# Protein content of mouse liver from oil-treated controls and mice given repeated carbon tetrachloride injections (1 to 445 of 4458)

Adult male C57BL/6N mice received intraperitoneal injections of carbon tetrachloride (CCl4) in olive oil twice a week for up to ten weeks, and control mice received olive oil alone. CCl4 is converted by cytochrome P450 2E1 in hepatocytes around the central vein into a reactive radical that kills these cells, so repeated dosing produces cycles of injury, regeneration and scarring. Livers were collected two days after the last injection at several time points, and the right lobe was used for protein profiling. The list pools control and CCl4-treated livers from all time points.

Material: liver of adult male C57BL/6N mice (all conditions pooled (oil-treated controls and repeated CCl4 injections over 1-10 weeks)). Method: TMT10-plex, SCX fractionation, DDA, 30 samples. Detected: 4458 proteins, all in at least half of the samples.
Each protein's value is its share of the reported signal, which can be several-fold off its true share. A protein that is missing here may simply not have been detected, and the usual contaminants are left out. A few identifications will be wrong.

Cps1 (Carbamoyl-phosphate synthase [ammonia], mitochondrial): 1.4%; Fasn (Fatty acid synthase): 0.48%; Myh9 (Myosin-9): 0.47%; Alb (Albumin): 0.44%; Aldh1l1 (Cytosolic 10-formyltetrahydrofolate dehydrogenase): 0.4%; Acaa2 (3-ketoacyl-CoA thiolase, mitochondrial): 0.37%; Ass1 (Argininosuccinate synthase): 0.36%; Bhmt (Betaine--homocysteine S-methyltransferase 1): 0.34%; Gapdh (Glyceraldehyde-3-phosphate dehydrogenase): 0.34%; Hspd1 (60 kDa heat shock protein, mitochondrial): 0.33%.
Fabp1 (Fatty acid-binding protein, liver): 0.32%; Hspa5 (Endoplasmic reticulum chaperone BiP): 0.32%; Hsp90b1 (Endoplasmin): 0.31%; Krt8 (Keratin, type II cytoskeletal 8): 0.3%; Sptan1 (Spectrin alpha chain, non-erythrocytic 1): 0.29%; Eef1a1 (Elongation factor 1-alpha 1): 0.28%; Atp5f1b (ATP synthase F(1) complex catalytic subunit beta, mitochondrial): 0.28%; Eef2 (Elongation factor 2): 0.27%; Ahcy (Adenosylhomocysteinase): 0.27%; Atp5f1a (ATP synthase F(1) complex subunit alpha, mitochondrial): 0.27%.
Hadha (Trifunctional enzyme subunit alpha, mitochondrial): 0.26%; Actb (Actin, cytoplasmic 1): 0.26%; Cltc (Clathrin heavy chain 1): 0.26%; Dync1h1 (Cytoplasmic dynein 1 heavy chain 1): 0.26%; Hspa9 (Stress-70 protein, mitochondrial): 0.25%; Pygl (Glycogen phosphorylase, liver form): 0.25%; Plec (Plectin): 0.25%; Scp2 (Sterol carrier protein 2): 0.25%; Hsp90ab1 (Heat shock protein HSP 90-beta): 0.25%; Idh1 (Isocitrate dehydrogenase [NADP] cytoplasmic): 0.25%.
Fbp1 (Fructose-1,6-bisphosphatase 1): 0.25%; Tln1 (Talin-1): 0.24%; Hbb-b1/Hbb-b2 (Hemoglobin subunit beta-1): 0.24%; Rrbp1 (Ribosome-binding protein 1): 0.24%; Eno1 (Alpha-enolase): 0.24%; Aldh2 (Aldehyde dehydrogenase, mitochondrial): 0.24%; P4hb (Protein disulfide-isomerase): 0.24%; Vcp (Transitional endoplasmic reticulum ATPase): 0.23%; Pc (Pyruvate carboxylase, mitochondrial): 0.23%; Selenbp1 (Methanethiol oxidase): 0.23%.
Glud1 (Glutamate dehydrogenase 1, mitochondrial): 0.23%; Calr (Calreticulin): 0.23%; Iqgap2 (Ras GTPase-activating-like protein IQGAP2): 0.23%; Acly (ATP-citrate synthase): 0.22%; Flnb (Filamin-B): 0.22%; C3 (Complement C3): 0.22%; Arg1 (Arginase-1): 0.22%; Cat (Catalase): 0.22%; Fn1 (Fibronectin): 0.22%; Tf (Serotransferrin): 0.21%.
Hmgcs2 (Hydroxymethylglutaryl-CoA synthase, mitochondrial): 0.21%; Gstm1 (Glutathione S-transferase Mu 1): 0.21%; Acox1 (Peroxisomal acyl-coenzyme A oxidase 1): 0.2%; Krt18 (Keratin, type I cytoskeletal 18): 0.2%; Hspa8 (Heat shock cognate 71 kDa protein): 0.2%; Akr1c6 (Estradiol 17 beta-dehydrogenase 5): 0.19%; Aldob (Fructose-bisphosphate aldolase B): 0.19%; Apob (Apolipoprotein B-100): 0.18%; Mttp (Microsomal triglyceride transfer protein large subunit): 0.18%; Sptbn1 (Spectrin beta chain, non-erythrocytic 1): 0.18%.
Vcl (Vinculin): 0.18%; Mthfd1 (C-1-tetrahydrofolate synthase, cytoplasmic): 0.18%; Pdia4 (Protein disulfide-isomerase A4): 0.17%; Ldha (L-lactate dehydrogenase A chain): 0.17%; Ugp2 (UTP--glucose-1-phosphate uridylyltransferase): 0.17%; Actn4 (Alpha-actinin-4): 0.17%; Aass (Alpha-aminoadipic semialdehyde synthase, mitochondrial): 0.17%; Anxa6 (Annexin A6): 0.17%; Ephx2 (Bifunctional epoxide hydrolase 2): 0.17%; Acsl1 (Long-chain-fatty-acid--CoA ligase 1): 0.17%.
Lrpprc (Leucine-rich PPR motif-containing protein, mitochondrial): 0.17%; Pgk1 (Phosphoglycerate kinase 1): 0.16%; Dmgdh (Dimethylglycine dehydrogenase, mitochondrial): 0.16%; Tkfc (Triokinase/FMN cyclase): 0.16%; Hpd (4-hydroxyphenylpyruvate dioxygenase): 0.16%; Aco2 (Aconitate hydratase, mitochondrial): 0.16%; Aldh7a1 (Alpha-aminoadipic semialdehyde dehydrogenase): 0.16%; Eprs1 (Bifunctional glutamate/proline--tRNA ligase): 0.16%; Hdlbp (Vigilin): 0.16%; Flna (Filamin-A): 0.16%.
Asl (Argininosuccinate lyase): 0.16%; Tkt (Transketolase): 0.16%; Tubb4b (Tubulin beta-4B chain): 0.16%; Dpyd (Dihydropyrimidine dehydrogenase [NADP(+)]): 0.16%; Acaca (Acetyl-CoA carboxylase 1): 0.15%; Sardh (Sarcosine dehydrogenase, mitochondrial): 0.15%; Lap3 (Cytosol aminopeptidase): 0.15%; Gstp1/Gstp2 (Glutathione S-transferase P 1): 0.15%; Hyou1 (Hypoxia up-regulated protein 1): 0.15%; Pdia3 (Protein disulfide-isomerase A3): 0.15%.
Tuba1c (Tubulin alpha-1C chain): 0.15%; Rgn (Regucalcin): 0.15%; Uroc1 (Urocanate hydratase): 0.14%; Lrp1 (Prolow-density lipoprotein receptor-related protein 1): 0.14%; Pck1 (Phosphoenolpyruvate carboxykinase, cytosolic [GTP]): 0.14%; Otc (Ornithine transcarbamylase, mitochondrial): 0.14%; Ehhadh (Peroxisomal bifunctional enzyme): 0.14%; Ces1d (Carboxylesterase 1D): 0.14%; Mug1 (Murinoglobulin-1): 0.14%; Etfa (Electron transfer flavoprotein subunit alpha, mitochondrial): 0.14%.
Uba1 (Ubiquitin-like modifier-activating enzyme 1): 0.14%; Aldh6a1 (Methylmalonate-semialdehyde/malonate-semialdehyde dehydrogenase [acylating], mitochondrial): 0.14%; Atp1a1 (Sodium/potassium-transporting ATPase subunit alpha-1): 0.14%; Acta1 (Actin, alpha skeletal muscle): 0.13%; Pzp (Pregnancy zone protein): 0.13%; Hspa4 (Heat shock 70 kDa protein 4): 0.13%; Canx (Calnexin): 0.13%; Acadvl (Very long-chain specific acyl-CoA dehydrogenase, mitochondrial): 0.13%; Aox3 (Aldehyde oxidase 3): 0.13%; Gnmt (Glycine N-methyltransferase): 0.13%.
Snd1 (Staphylococcal nuclease domain-containing protein 1): 0.13%; Aldh1b1 (Aldehyde dehydrogenase X, mitochondrial): 0.13%; Aldh4a1 (Delta-1-pyrroline-5-carboxylate dehydrogenase, mitochondrial): 0.13%; Rida (2-iminobutanoate/2-iminopropanoate deaminase): 0.13%; Got2 (Aspartate aminotransferase, mitochondrial): 0.13%; Hal (Histidine ammonia-lyase): 0.13%; Gsta3 (Glutathione S-transferase A3): 0.13%; Mat1a (S-adenosylmethionine synthase isoform type-1): 0.12%; Aldh1a7 (Aldehyde dehydrogenase, cytosolic 1): 0.12%; Hadhb (Trifunctional enzyme subunit beta, mitochondrial): 0.12%.
Acat1 (Acetyl-CoA acetyltransferase, mitochondrial): 0.12%; Atp2a1 (Sarcoplasmic/endoplasmic reticulum calcium ATPase 1): 0.12%; Cth (Cystathionine gamma-lyase): 0.12%; Ftcd (Formimidoyltransferase-cyclodeaminase): 0.12%; Gpt (Alanine aminotransferase 1): 0.12%; Aldh8a1 (2-aminomuconic semialdehyde dehydrogenase): 0.12%; Uox (Uricase): 0.12%; Cct8 (T-complex protein 1 subunit theta): 0.12%; Ncl (Nucleolin): 0.12%; Acsf2 (Medium-chain acyl-CoA ligase ACSF2, mitochondrial): 0.12%.
Tgm2 (Protein-glutamine gamma-glutamyltransferase 2): 0.12%; Aldh1a1 (Aldehyde dehydrogenase 1A1): 0.12%; Slc27a2 (Long-chain fatty acid transport protein 2): 0.12%; Gdi2 (Rab GDP dissociation inhibitor beta): 0.12%; Ywhae (14-3-3 protein epsilon): 0.12%; Sdha (Succinate dehydrogenase [ubiquinone] flavoprotein subunit, mitochondrial): 0.12%; Sord (Sorbitol dehydrogenase): 0.11%; Adh1 (Alcohol dehydrogenase 1): 0.11%; Ogdh (2-oxoglutarate dehydrogenase complex component E1): 0.11%; Aco1 (Cytoplasmic aconitate hydratase): 0.11%.
Sucla2 (Succinate--CoA ligase [ADP-forming] subunit beta, mitochondrial): 0.11%; Fh (Fumarate hydratase, mitochondrial): 0.11%; Ces1f (Carboxylesterase 1F): 0.11%; Tufm (Elongation factor Tu, mitochondrial): 0.11%; Por (NADPH--cytochrome P450 reductase): 0.11%; Ap2b1 (AP-2 complex subunit beta): 0.11%; Maob (Amine oxidase [flavin-containing] B): 0.11%; Aldh9a1 (4-trimethylaminobutyraldehyde dehydrogenase): 0.11%; Adh5 (Alcohol dehydrogenase class-3): 0.11%; Uggt1 (UDP-glucose:glycoprotein glucosyltransferase 1): 0.11%.
Lonp1 (Lon protease homolog, mitochondrial): 0.11%; Gc (Vitamin D-binding protein): 0.11%; Ywhaz (14-3-3 protein zeta/delta): 0.11%; Pgm1 (Phosphoglucomutase-1): 0.11%; Lcp1 (Plastin-2): 0.11%; Acsm1 (Acyl-coenzyme A synthetase ACSM1, mitochondrial): 0.11%; Aars1 (Alanine--tRNA ligase, cytoplasmic): 0.11%; Eif4a1 (Eukaryotic initiation factor 4A-I): 0.11%; Ppia (Peptidyl-prolyl cis-trans isomerase A): 0.11%; Immt (MICOS complex subunit Mic60): 0.11%.
Kmo (Kynurenine 3-monooxygenase): 0.11%; Copa (Coatomer subunit alpha): 0.1%; Vdac1 (Non-selective voltage-gated ion channel VDAC1): 0.1%; Fmo5 (Flavin-containing monooxygenase 5): 0.1%; Cyp2a12 (Cytochrome P450 2A12): 0.1%; Cyp2d10 (Cytochrome P450 2D10): 0.1%; Mmut (Methylmalonyl-CoA mutase, mitochondrial): 0.1%; Hnrnpu (Heterogeneous nuclear ribonucleoprotein U): 0.1%; Lmna (Prelamin-A/C): 0.1%; Cyb5r3 (NADH-cytochrome b5 reductase 3): 0.1%.
Hacl1 (2-hydroxyacyl-CoA lyase 1): 0.1%; Gstz1 (Maleylacetoacetate isomerase): 0.1%; Rab1a (Ras-related protein Rab-1A): 0.1%; Aifm1 (Apoptosis-inducing factor 1, mitochondrial): 0.1%; Suclg2 (Succinate--CoA ligase [GDP-forming] subunit beta, mitochondrial): 0.1%; Acadl (Long-chain specific acyl-CoA dehydrogenase, mitochondrial): 0.1%; Slc27a5 (Long-chain fatty acid transport protein 5): 0.1%; Mdh1 (Malate dehydrogenase, cytoplasmic): 0.099%; Slc25a13 (Electrogenic aspartate/glutamate antiporter SLC25A13, mitochondrial): 0.099%; Hspg2 (Basement membrane-specific heparan sulfate proteoglycan core protein): 0.099%.
Fga (Fibrinogen alpha chain): 0.099%; Echs1 (Enoyl-CoA hydratase, mitochondrial): 0.098%; Eif3a (Eukaryotic translation initiation factor 3 subunit A): 0.098%; Hsd17b4 (Peroxisomal multifunctional enzyme type 2): 0.098%; Pklr (Pyruvate kinase PKLR): 0.098%; Haao (3-hydroxyanthranilate 3,4-dioxygenase): 0.097%; Ppa1 (Inorganic pyrophosphatase): 0.097%; Pah (Phenylalanine-4-hydroxylase): 0.097%; Ak2 (Adenylate kinase 2, mitochondrial): 0.097%; Actn1 (Alpha-actinin-1): 0.097%.
Iqgap1 (Ras GTPase-activating-like protein IQGAP1): 0.096%; Acsl5 (Long-chain-fatty-acid--CoA ligase 5): 0.096%; Rps2 (Small ribosomal subunit protein uS5): 0.096%; Trap1 (Heat shock protein 75 kDa, mitochondrial): 0.096%; Tars1 (Threonine--tRNA ligase 1, cytoplasmic): 0.096%; Ugdh (UDP-glucose 6-dehydrogenase): 0.096%; Etfdh (Electron transfer flavoprotein-ubiquinone oxidoreductase, mitochondrial): 0.096%; Stip1 (Stress-induced-phosphoprotein 1): 0.095%; Me1 (NADP-dependent malic enzyme): 0.095%; Cyp3a11 (Cytochrome P450 3A11): 0.095%.
Pkm (Pyruvate kinase PKM): 0.095%; Prdx1 (Peroxiredoxin-1): 0.095%; Ndufs1 (NADH-ubiquinone oxidoreductase 75 kDa subunit, mitochondrial): 0.094%; Ctnna1 (Catenin alpha-1): 0.094%; Plg (Plasminogen): 0.094%; Nit2 (Omega-amidase NIT2): 0.093%; Atp2a2 (Sarcoplasmic/endoplasmic reticulum calcium ATPase 2): 0.093%; Cp (Ceruloplasmin): 0.093%; Xdh (Xanthine dehydrogenase/oxidase): 0.093%; Nnt (NAD(P) transhydrogenase, mitochondrial): 0.093%.
Pcca (Propionyl-CoA carboxylase alpha chain, mitochondrial): 0.093%; Hsp90aa1 (Heat shock protein HSP 90-alpha): 0.093%; Eppk1 (Epiplakin): 0.093%; Pdia6 (Protein disulfide-isomerase A6): 0.093%; Prdx6 (Peroxiredoxin-6): 0.092%; Pabpc1 (Polyadenylate-binding protein 1): 0.092%; Got1 (Aspartate aminotransferase, cytoplasmic): 0.092%; Eif4g1 (Eukaryotic translation initiation factor 4 gamma 1): 0.092%; Cand1 (Cullin-associated NEDD8-dissociated protein 1): 0.091%; Pccb (Propionyl-CoA carboxylase beta chain, mitochondrial): 0.091%.
Shmt2 (Serine hydroxymethyltransferase, mitochondrial): 0.091%; Rpn1 (Dolichyl-diphosphooligosaccharide--protein glycosyltransferase subunit 1): 0.091%; Cct7 (T-complex protein 1 subunit eta): 0.09%; Fgb (Fibrinogen beta chain): 0.09%; Msn (Moesin): 0.09%; Gpd1 (Glycerol-3-phosphate dehydrogenase [NAD(+)], cytoplasmic): 0.09%; Mdh2 (Malate dehydrogenase, mitochondrial): 0.09%; Acaa1a (3-ketoacyl-CoA thiolase A, peroxisomal): 0.089%; Akr1a1 (Aldo-keto reductase family 1 member A1): 0.089%; Tcp1 (T-complex protein 1 subunit alpha): 0.089%.
Cct3 (T-complex protein 1 subunit gamma): 0.089%; Myh4 (Myosin-4): 0.088%; Cct2 (T-complex protein 1 subunit beta): 0.088%; Rdh7 (Retinol dehydrogenase 7): 0.088%; Hadh (Hydroxyacyl-coenzyme A dehydrogenase, mitochondrial): 0.088%; Rnh1 (Ribonuclease inhibitor): 0.087%; Cfl1 (Cofilin-1): 0.087%; Hgd (Homogentisate 1,2-dioxygenase): 0.087%; Vars1 (Valine--tRNA ligase): 0.087%; Gpt2 (Alanine aminotransferase 2): 0.087%.
Pgam1 (Phosphoglycerate mutase 1): 0.087%; Bdh1 (D-beta-hydroxybutyrate dehydrogenase, mitochondrial): 0.086%; Pfn1 (Profilin-1): 0.086%; Vim (Vimentin): 0.086%; Rpl5 (Large ribosomal subunit protein uL18): 0.086%; Ugt1a1 (UDP-glucuronosyltransferase 1A1): 0.084%; Psmd1 (26S proteasome non-ATPase regulatory subunit 1): 0.084%; Qdpr (Dihydropteridine reductase): 0.084%; Gclc (Glutamate--cysteine ligase catalytic subunit): 0.083%; Actr3 (Actin-related protein 3): 0.083%.
Atp5pd (ATP synthase peripheral stalk subunit d, mitochondrial): 0.083%; Tpi1 (Triosephosphate isomerase): 0.083%; Mvp (Major vault protein): 0.083%; Copg1 (Coatomer subunit gamma-1): 0.082%; Ddx3x/D1Pas1 (ATP-dependent RNA helicase DDX3X): 0.082%; Anxa5 (Annexin A5): 0.082%; Adk (Adenosine kinase): 0.082%; Serpina3k (Serine protease inhibitor A3K): 0.082%; Rps4x (Small ribosomal subunit protein eS4): 0.081%; Cbr1 (Carbonyl reductase [NADPH] 1): 0.081%.
Oplah (5-oxoprolinase): 0.081%; Gcdh (Glutaryl-CoA dehydrogenase, mitochondrial): 0.08%; Sec14l2 (SEC14-like protein 2): 0.08%; Vwa8 (von Willebrand factor A domain-containing protein 8): 0.08%; Etfb (Electron transfer flavoprotein subunit beta): 0.08%; Aldoa (Fructose-bisphosphate aldolase A): 0.08%; Gpx1 (Glutathione peroxidase 1): 0.08%; Dbt (Lipoamide acyltransferase component of branched-chain alpha-keto acid dehydrogenase complex, mitochondrial): 0.08%; Anpep (Aminopeptidase N): 0.079%; Ces3a (Carboxylesterase 3A): 0.079%.
Ugt2b17 (UDP-glucuronosyltransferase 2B17): 0.079%; H4c1 (Histone H4): 0.079%; Hnrnpa2b1 (Heterogeneous nuclear ribonucleoproteins A2/B1): 0.079%; Pdcd6ip (Programmed cell death 6-interacting protein): 0.079%; Ca3 (Carbonic anhydrase 3): 0.079%; Aldh5a1 (Succinate-semialdehyde dehydrogenase, mitochondrial): 0.079%; Cluh (Clustered mitochondria protein homolog): 0.079%; Fah (Fumarylacetoacetase): 0.078%; Gcn1 (Stalled ribosome sensor GCN1): 0.078%; Rplp0 (Large ribosomal subunit protein uL10): 0.078%.
Shmt1 (Serine hydroxymethyltransferase, cytosolic): 0.078%; Mccc1 (Methylcrotonoyl-CoA carboxylase subunit alpha, mitochondrial): 0.078%; Idh2 (Isocitrate dehydrogenase [NADP], mitochondrial): 0.077%; Rpl4 (Large ribosomal subunit protein uL4): 0.077%; Eci1 (Enoyl-CoA delta isomerase 1, mitochondrial): 0.077%; Acad11 (Acyl-CoA dehydrogenase family member 11): 0.077%; Dpp3 (Dipeptidyl peptidase 3): 0.076%; Cpt1a (Carnitine O-palmitoyltransferase 1, liver isoform): 0.076%; H2bc12/H2bc7/Hist1h2bp/… (Histone H2B type 1-K): 0.076%; Rpsa (Small ribosomal subunit protein uS2): 0.076%.
Rars1 (Arginine--tRNA ligase, cytoplasmic): 0.076%; Eef1g (Elongation factor 1-gamma): 0.075%; Inmt (Indolethylamine N-methyltransferase): 0.075%; Comt (Catechol O-methyltransferase): 0.075%; Dars1 (Aspartate--tRNA ligase, cytoplasmic): 0.075%; Rps3 (Small ribosomal subunit protein uS3): 0.075%; Psmd2 (26S proteasome non-ATPase regulatory subunit 2): 0.075%; Esd (S-formylglutathione hydrolase): 0.075%; Ces2a (Pyrethroid hydrolase Ces2a): 0.074%; Gulo (L-gulonolactone oxidase): 0.074%.
Acadm (Medium-chain specific acyl-CoA dehydrogenase, mitochondrial): 0.074%; Gldc (Glycine dehydrogenase (decarboxylating), mitochondrial): 0.074%; Hp (Haptoglobin): 0.074%; Pls3 (Plastin-3): 0.074%; Acads (Short-chain specific acyl-CoA dehydrogenase, mitochondrial): 0.074%; Ldhd (Probable D-lactate dehydrogenase, mitochondrial): 0.073%; Myh7 (Myosin-7): 0.073%; Atic (Bifunctional purine biosynthesis protein ATIC): 0.073%; Apeh (Acylamino-acid-releasing enzyme): 0.073%; Uso1 (General vesicular transport factor p115): 0.073%.
C4b (Complement C4-B): 0.073%; Uqcrc1 (Cytochrome b-c1 complex subunit 1, mitochondrial): 0.072%; Acox2 (Peroxisomal acyl-coenzyme A oxidase 2): 0.072%; Hnrnpa3 (Heterogeneous nuclear ribonucleoprotein A3): 0.072%; Akr1c13 (Aldo-keto reductase family 1 member C13): 0.072%; Psmc2 (26S proteasome regulatory subunit 7): 0.072%; Pdhb (Pyruvate dehydrogenase E1 component subunit beta, mitochondrial): 0.072%; Ckm (Creatine kinase M-type): 0.072%; Sec31a (Protein transport protein Sec31A): 0.072%; Ivd (Isovaleryl-CoA dehydrogenase, mitochondrial): 0.072%.
Decr1 (2,4-dienoyl-CoA reductase [(3E)-enoyl-CoA-producing], mitochondrial): 0.072%; Cs (Citrate synthase, mitochondrial): 0.071%; Cndp2 (Cytosolic non-specific dipeptidase): 0.071%; Psma6 (Proteasome subunit alpha type-6): 0.071%; Ndrg2 (Protein NDRG2): 0.071%; Slc25a5 (ADP/ATP translocase 2): 0.071%; Pdha1 (Pyruvate dehydrogenase E1 component subunit alpha, somatic form, mitochondrial): 0.071%; Syncrip (Heterogeneous nuclear ribonucleoprotein Q): 0.07%; Khk (Ketohexokinase): 0.07%; Chdh (Choline dehydrogenase, mitochondrial): 0.07%.
Crot (Peroxisomal carnitine O-octanoyltransferase): 0.07%; Nme2 (Nucleoside diphosphate kinase B): 0.07%; Acat2 (Acetyl-CoA acetyltransferase, cytosolic): 0.07%; Cyp1a2 (Cytochrome P450 1A2): 0.07%; Amacr (Alpha-methylacyl-CoA racemase): 0.07%; Glyat (Glycine N-acyltransferase): 0.069%; Mtarc2 (Mitochondrial amidoxime reducing component 2): 0.069%; Prep (Prolyl endopeptidase): 0.069%; Lars1 (Leucine--tRNA ligase, cytoplasmic): 0.068%; Psmc3 (26S proteasome regulatory subunit 6A): 0.068%.
Eef1b (Elongation factor 1-beta): 0.068%; Acss2 (Acetyl-coenzyme A synthetase, cytoplasmic): 0.068%; Uqcrc2 (Cytochrome b-c1 complex subunit 2, mitochondrial): 0.068%; Fdps (Farnesyl pyrophosphate synthase): 0.068%; Cyp2c70 (Cytochrome P450 2C70): 0.068%; Hpx (Hemopexin): 0.068%; Txndc5 (Thioredoxin domain-containing protein 5): 0.068%; Psmc4 (26S proteasome regulatory subunit 6B): 0.068%; Ctsd (Cathepsin D): 0.067%; Pcbp1 (Poly(rC)-binding protein 1): 0.067%.
Park7 (Parkinson disease protein 7 homolog): 0.067%; Glul (Glutamine synthetase): 0.067%; Atp5pb (ATP synthase peripheral stalk subunit b, mitochondrial): 0.067%; Letm1 (Mitochondrial proton/calcium exchanger protein): 0.067%; Wdr1 (WD repeat-containing protein 1): 0.067%; Ap2a2 (AP-2 complex subunit alpha-2): 0.067%; Abcb11 (Bile salt export pump): 0.067%; Acad9 (Complex I assembly factor ACAD9, mitochondrial): 0.067%; Dnajc3 (DnaJ homolog subfamily C member 3): 0.067%; Eef1d (Elongation factor 1-delta): 0.067%.
Anxa2 (Annexin A2): 0.066%; Egfr (Epidermal growth factor receptor): 0.066%; Copb2 (Coatomer subunit beta'): 0.066%; Rtcb (RNA-splicing ligase RtcB homolog): 0.066%; Abce1 (ATP-binding cassette sub-family E member 1): 0.066%; Cyp2f2 (Cytochrome P450 2F2): 0.066%; Abat (4-aminobutyrate aminotransferase, mitochondrial): 0.066%; Psmc5 (26S proteasome regulatory subunit 8): 0.066%; Dbi (Acyl-CoA-binding protein): 0.066%; Psmd13 (26S proteasome non-ATPase regulatory subunit 13): 0.066%.
Rdx (Radixin): 0.066%; Apoa1 (Apolipoprotein A-I): 0.066%; Papss2 (Bifunctional 3'-phosphoadenosine 5'-phosphosulfate synthase 2): 0.066%; Amdhd1 (Probable imidazolonepropionase): 0.066%; Ppib (Peptidyl-prolyl cis-trans isomerase B): 0.066%; Cbs (Cystathionine beta-synthase): 0.066%; Ak3 (GTP:AMP phosphotransferase AK3, mitochondrial): 0.065%; Mia3 (Transport and Golgi organization protein 1 homolog): 0.065%; Rps3a (Small ribosomal subunit protein eS1): 0.065%; Kpnb1 (Importin subunit beta-1): 0.065%.
Hnrnpm (Heterogeneous nuclear ribonucleoprotein M): 0.065%; Cyp2c29 (Cytochrome P450 2C29): 0.065%; Dsp (Desmoplakin): 0.064%; Copb1 (Coatomer subunit beta): 0.064%; Cpt2 (Carnitine O-palmitoyltransferase 2, mitochondrial): 0.064%; Arf1/Arf3 (ADP-ribosylation factor 1): 0.064%; Myo1b (Unconventional myosin-Ib): 0.064%; Prodh (Proline dehydrogenase 1, mitochondrial): 0.064%; Gk (Glycerol kinase): 0.064%; Itih4 (Inter alpha-trypsin inhibitor, heavy chain 4): 0.064%.
Cct5 (T-complex protein 1 subunit epsilon): 0.064%; Tpp2 (Tripeptidyl-peptidase 2): 0.064%; Psmd12 (26S proteasome non-ATPase regulatory subunit 12): 0.063%; Pnp (Purine nucleoside phosphorylase): 0.063%; Ganab (Neutral alpha-glucosidase AB): 0.063%; Pgd (6-phosphogluconate dehydrogenase, decarboxylating): 0.063%; Tst (Thiosulfate sulfurtransferase): 0.063%; Cap1 (Adenylyl cyclase-associated protein 1): 0.063%; Hnrnpk (Heterogeneous nuclear ribonucleoprotein K): 0.063%; Alad (Delta-aminolevulinic acid dehydratase): 0.062%.
Ech1 (Delta(3,5)-Delta(2,4)-dienoyl-CoA isomerase, mitochondrial): 0.062%; Stard10 (START domain-containing protein 10): 0.062%; Cox4i1 (Cytochrome c oxidase subunit 4 isoform 1, mitochondrial): 0.062%; Tomm70 (Mitochondrial import receptor subunit TOM70): 0.062%; Cct4 (T-complex protein 1 subunit delta): 0.062%; Col6a1 (Collagen alpha-1(VI) chain): 0.062%; Vdac2 (Non-selective voltage-gated ion channel VDAC2): 0.061%; Cyp2d26 (Cytochrome P450 2D26): 0.061%; Gpi (Glucose-6-phosphate isomerase): 0.061%; Rab7a (Ras-related protein Rab-7a): 0.061%.
Ddx5 (Probable ATP-dependent RNA helicase DDX5): 0.061%; Dld (Dihydrolipoyl dehydrogenase, mitochondrial): 0.061%; Sdhb (Succinate dehydrogenase [ubiquinone] iron-sulfur subunit, mitochondrial): 0.061%; Serpina1d (Alpha-1-antitrypsin 1-4): 0.06%; Iigp1 (Interferon-inducible GTPase 1): 0.06%; H1-4 (Histone H1.4): 0.06%; Cse1l (Exportin-2): 0.06%; Nars1 (Asparagine--tRNA ligase, cytoplasmic): 0.06%; Hmgcl (Hydroxymethylglutaryl-CoA lyase, mitochondrial): 0.06%; Man2a1 (Alpha-mannosidase 2): 0.06%.
Acad8 (Isobutyryl-CoA dehydrogenase, mitochondrial): 0.06%; Phb2 (Prohibitin-2): 0.059%; Pecr (Peroxisomal trans-2-enoyl-CoA reductase): 0.059%; Mccc2 (Methylcrotonoyl-CoA carboxylase beta chain, mitochondrial): 0.059%; Psmd11 (26S proteasome non-ATPase regulatory subunit 11): 0.059%; Col14a1 (Collagen alpha-1(XIV) chain): 0.059%; Usp5 (Ubiquitin carboxyl-terminal hydrolase 5): 0.059%; Rps6 (Small ribosomal subunit protein eS6): 0.058%; Ndufb10 (NADH dehydrogenase [ubiquinone] 1 beta subcomplex subunit 10): 0.058%; Anxa4 (Annexin A4): 0.058%.
Psma7 (Proteasome subunit alpha type-7): 0.058%; Tagln2 (Transgelin-2): 0.058%; Cct6a (T-complex protein 1 subunit zeta): 0.058%; Sec23a (Protein transport protein Sec23A): 0.058%; Cyp3a13 (Cytochrome P450 3A13): 0.057%; Ndufs2 (NADH dehydrogenase [ubiquinone] iron-sulfur protein 2, mitochondrial): 0.057%; Ces1 (Liver carboxylesterase 1): 0.057%; Pbld2 (Phenazine biosynthesis-like domain-containing protein 2): 0.057%; Ctsb (Cathepsin B): 0.057%; Tubb2a/Tubb2b (Tubulin beta-2A chain): 0.057%.
Abcc2 (ATP-binding cassette sub-family C member 2): 0.057%; Ide (Insulin-degrading enzyme): 0.056%; Tmt1b (Thiol S-methyltransferase TMT1B): 0.056%; Hmgcs1 (Hydroxymethylglutaryl-CoA synthase, cytoplasmic): 0.056%; Ywhag (14-3-3 protein gamma): 0.056%.

Many of the most abundant proteins are hepatocyte metabolic enzymes, led by carbamoyl-phosphate synthase 1, with argininosuccinate synthase, betaine-homocysteine methyltransferase, liver fatty acid-binding protein and glycogen phosphorylase also high. Hemoglobin ranks high because the tissue contains blood. Values are shares of the total protein signal, not absolute amounts. Because the list mixes healthy and injured livers, matrix and fibrosis-related proteins such as fibronectin reflect the average across the time course rather than a normal liver.